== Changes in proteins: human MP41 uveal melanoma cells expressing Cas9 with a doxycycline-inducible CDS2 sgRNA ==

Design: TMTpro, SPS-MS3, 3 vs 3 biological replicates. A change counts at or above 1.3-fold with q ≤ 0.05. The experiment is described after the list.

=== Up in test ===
  ERVK-6 Endogenous retrovirus group K member 6 Gag polyprotein: 2.7-fold, 3/3 agree
  SLC16A3 Monocarboxylate transporter 4: 2.6-fold, 3/3 agree
  SREBF1 Sterol regulatory element-binding protein 1: 2.5-fold, 3/3 agree
  ALDH1L2 Mitochondrial 10-formyltetrahydrofolate dehydrogenase: 2.3-fold, 3/3 agree
  ABHD3 Phospholipase ABHD3: 2.2-fold, 3/3 agree
  CTH Cystathionine gamma-lyase: 2.2-fold, 3/3 agree
  ERVK-19 Endogenous retrovirus group K member 19 Env polyprotein: 2-fold, 3/3 agree
  FCRLA Fc receptor-like A: 1.9-fold, 3/3 agree
  MID1IP1 Mid1-interacting protein 1: 1.9-fold, 3/3 agree
  LSS Lanosterol synthase: 1.8-fold, 3/3 agree
  ACAT2 Acetyl-CoA acetyltransferase, cytosolic: 1.7-fold, 3/3 agree
  RAB3B Ras-related protein Rab-3B: 1.7-fold, 3/3 agree
  ACSS2 Acetyl-coenzyme A synthetase, cytoplasmic: 1.7-fold, 3/3 agree
  FN3K Fructosamine-3-kinase: 1.7-fold, 3/3 agree
  WARS1 Tryptophan--tRNA ligase, cytoplasmic: 1.6-fold, 3/3 agree
  ITGB3 Integrin beta-3: 1.6-fold, 3/3 agree
  CTU2 Cytoplasmic tRNA 2-thiolation protein 2: 1.6-fold, 3/3 agree
  ITPR2 Inositol 1,4,5-trisphosphate-gated calcium channel ITPR2: 1.5-fold, 3/3 agree
  CLDN1 Claudin-1: 1.5-fold, 3/3 agree
  CYP51A1 Lanosterol 14-alpha demethylase: 1.5-fold, 3/3 agree
  FAM177A1 Protein FAM177A1: 1.5-fold, 3/3 agree
  LUM Lumican: 1.5-fold, 3/3 agree
  MVD Diphosphomevalonate decarboxylase: 1.5-fold, 3/3 agree
  SCARB1 Scavenger receptor class B member 1: 1.5-fold, 3/3 agree
  ITPR1 Inositol 1,4,5-trisphosphate-gated calcium channel ITPR1: 1.5-fold, 3/3 agree
  SARAF Store-operated calcium entry-associated regulatory factor: 1.5-fold, 3/3 agree
  TULP3 Tubby-related protein 3: 1.5-fold, 3/3 agree
  TANGO2 Transport and Golgi organization protein 2 homolog: 1.5-fold, 3/3 agree
  PRXL2A Peroxiredoxin-like 2A: 1.5-fold, 3/3 agree
  CES2 Cocaine esterase: 1.5-fold, 3/3 agree
  TPP1 Tripeptidyl-peptidase 1: 1.5-fold, 3/3 agree
  MMP24OS Protein MMP24OS: 1.5-fold, 3/3 agree
  CLCN6 H(+)/Cl(-) exchange transporter 6: 1.4-fold, 3/3 agree
  NR1H2 Oxysterols receptor LXR-beta: 1.4-fold, 3/3 agree
  SARG Specifically androgen-regulated gene protein: 1.4-fold, 3/3 agree
  PHGDH D-3-phosphoglycerate dehydrogenase: 1.4-fold, 3/3 agree
  MVK Mevalonate kinase: 1.4-fold, 3/3 agree
  SNCA Alpha-synuclein: 1.4-fold, 3/3 agree
  ZC3H3 Zinc finger CCCH domain-containing protein 3: 1.4-fold, 3/3 agree
  PRUNE2 Protein prune homolog 2: 1.4-fold, 3/3 agree
  MLX Max-like protein X: 1.4-fold, 3/3 agree
  TLR6 Toll-like receptor 6: 1.4-fold, 3/3 agree
  DHRS4 Dehydrogenase/reductase SDR family member 4: 1.4-fold, 3/3 agree
  RAB20 Ras-related protein Rab-20: 1.4-fold, 3/3 agree
  CTBS Di-N-acetylchitobiase: 1.4-fold, 3/3 agree
  SREBF2 Sterol regulatory element-binding protein 2: 1.4-fold, 3/3 agree
  GPR158 Metabotropic glycine receptor: 1.4-fold, 3/3 agree
  CYP19A1 Aromatase: 1.4-fold, 3/3 agree
  CLIC4 Chloride intracellular channel protein 4: 1.3-fold, 3/3 agree
  EPHX2 Bifunctional epoxide hydrolase 2: 1.3-fold, 3/3 agree
  JAM3 Junctional adhesion molecule C: 1.3-fold, 3/3 agree
  MAP4 Microtubule-associated protein 4: 1.3-fold, 3/3 agree
  EEIG2 EEIG family member 2: 1.3-fold, 3/3 agree
  MMP14 Matrix metalloproteinase-14: 1.3-fold, 3/3 agree
  NPC2 NPC intracellular cholesterol transporter 2: 1.3-fold, 3/3 agree
  PSAP Prosaposin: 1.3-fold, 3/3 agree
  TM7SF3 Transmembrane 7 superfamily member 3: 1.3-fold, 3/3 agree
  TRIM22 E3 ubiquitin-protein ligase TRIM22: 1.3-fold, 3/3 agree
  GRN Progranulin: 1.3-fold, 3/3 agree
  ALDH6A1 Methylmalonate-semialdehyde/malonate-semialdehyde dehydrogenase [acylating], mitochondrial: 1.3-fold, 3/3 agree
  RAB33B Ras-related protein Rab-33B: 1.3-fold, 3/3 agree
  PLBD2 Putative phospholipase B-like 2: 1.3-fold, 3/3 agree

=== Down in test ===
  CDS2 Phosphatidate cytidylyltransferase 2: 6.7-fold, 3/3 agree
  LRRC58 Leucine-rich repeat-containing protein 58: 4.1-fold, 3/3 agree
  FAR2 Fatty acyl-CoA reductase 2: 3-fold, 3/3 agree
  ASB6 Ankyrin repeat and SOCS box protein 6: 1.8-fold, 3/3 agree
  MTCH1 Mitochondrial carrier homolog 1: 1.8-fold, 3/3 agree
  WFS1 Wolframin: 1.8-fold, 3/3 agree
  NT5C3A Cytosolic 5'-nucleotidase 3A: 1.7-fold, 3/3 agree
  ESYT1 Extended synaptotagmin-1: 1.7-fold, 3/3 agree
  TMX2 Thioredoxin-related transmembrane protein 2: 1.7-fold, 3/3 agree
  ATP13A2 Polyamine-transporting ATPase 13A2: 1.6-fold, 3/3 agree
  BNIP3 BCL2/adenovirus E1B 19 kDa protein-interacting protein 3: 1.5-fold, 3/3 agree
  ATAD1 Outer mitochondrial transmembrane helix translocase: 1.5-fold, 3/3 agree
  PCLAF PCNA-associated factor: 1.5-fold, 3/3 agree
  TSEN54 tRNA-splicing endonuclease subunit Sen54: 1.5-fold, 3/3 agree
  FUNDC2 FUN14 domain-containing protein 2: 1.5-fold, 3/3 agree
  SPPL3 Signal peptide peptidase-like 3: 1.5-fold, 3/3 agree
  C6orf47 Uncharacterized protein C6orf47: 1.5-fold, 3/3 agree
  FDFT1 Squalene synthase: 1.5-fold, 3/3 agree
  NET1 Neuroepithelial cell-transforming gene 1 protein: 1.5-fold, 3/3 agree
  TBC1D20 TBC1 domain family member 20: 1.5-fold, 3/3 agree
  CDC25B M-phase inducer phosphatase 2: 1.5-fold, 3/3 agree
  CYTH3 Cytohesin-3: 1.5-fold, 3/3 agree
  SLC27A4 Long-chain fatty acid transport protein 4: 1.5-fold, 3/3 agree
  MANEAL Glycoprotein endo-alpha-1,2-mannosidase-like protein: 1.5-fold, 3/3 agree
  FAM111B Serine protease FAM111B: 1.5-fold, 3/3 agree
  ECM1 Extracellular matrix protein 1: 1.4-fold, 3/3 agree
  TMC6 Transmembrane channel-like protein 6: 1.4-fold, 3/3 agree
  KIF2C Kinesin-like protein KIF2C: 1.4-fold, 3/3 agree
  SPAG5 Sperm-associated antigen 5: 1.4-fold, 3/3 agree
  ARMCX3 Armadillo repeat-containing X-linked protein 3: 1.4-fold, 3/3 agree
  LPIN1 Phosphatidate phosphatase LPIN1: 1.4-fold, 3/3 agree
  PIH1D1 PIH1 domain-containing protein 1: 1.4-fold, 3/3 agree
  CWC27 Spliceosome-associated protein CWC27 homolog: 1.4-fold, 3/3 agree
  FASTKD5 FAST kinase domain-containing protein 5, mitochondrial: 1.4-fold, 3/3 agree
  CLPTM1L Lipid scramblase CLPTM1L: 1.4-fold, 3/3 agree
  ELOVL2 Very long chain fatty acid elongase 2: 1.4-fold, 3/3 agree
  POLR3G DNA-directed RNA polymerase III subunit RPC7: 1.4-fold, 3/3 agree
  MIGA1 Mitoguardin 1: 1.4-fold, 3/3 agree
  ATP13A3 Polyamine-transporting ATPase 13A3: 1.4-fold, 3/3 agree
  DNAJC15 DnaJ homolog subfamily C member 15: 1.4-fold, 3/3 agree
  MKI67 Proliferation marker protein Ki-67: 1.3-fold, 3/3 agree
  APOL2 Apolipoprotein L2: 1.3-fold, 3/3 agree
  RBM18 Probable RNA-binding protein 18: 1.3-fold, 3/3 agree
  LRRK2 Leucine-rich repeat serine/threonine-protein kinase 2: 1.3-fold, 3/3 agree
  TMEM201 Transmembrane protein 201: 1.3-fold, 3/3 agree
  RRM1 Ribonucleoside-diphosphate reductase large subunit: 1.3-fold, 3/3 agree
  SIMC1 SUMO-interacting motif-containing protein 1: 1.3-fold, 3/3 agree
  CD81 CD81 antigen: 1.3-fold, 3/3 agree
  PBK Lymphokine-activated killer T-cell-originated protein kinase: 1.3-fold, 3/3 agree
  RRN3 RNA polymerase I-specific transcription initiation factor RRN3: 1.3-fold, 3/3 agree
  ATXN10 Ataxin-10: 1.3-fold, 3/3 agree
  STK35 Serine/threonine-protein kinase 35: 1.3-fold, 3/3 agree
  PLEKHA8 Pleckstrin homology domain-containing family A member 8: 1.3-fold, 3/3 agree
  TMEM230 Transmembrane protein 230: 1.3-fold, 3/3 agree
  CELF2 CUGBP Elav-like family member 2: 1.3-fold, 3/3 agree
  UBE2S Ubiquitin-conjugating enzyme E2 S: 1.3-fold, 3/3 agree

The two groups: doxycycline-induced CDS2 knockout vs DMSO vehicle. MP41 uveal melanoma cells carrying Cas9 and a doxycycline-inducible guide RNA against CDS2 were treated with doxycycline for 7 days and compared with cells given DMSO vehicle. CDS2 converts phosphatidic acid to CDP-diacylglycerol, the committed step toward phosphatidylinositol and the phosphoinositides. Losing it starves cells of these lipids and lets phosphatidic acid pile up.

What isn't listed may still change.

CDS2 itself falls about 6.7-fold. Several sterol-synthesis proteins rise, including SREBF1, LSS, CYP51A1, MVD and ACAT2, though squalene synthase (FDFT1) goes down. The control cells received vehicle and not doxycycline, so any effect of doxycycline itself is not separated from the effect of the knockout.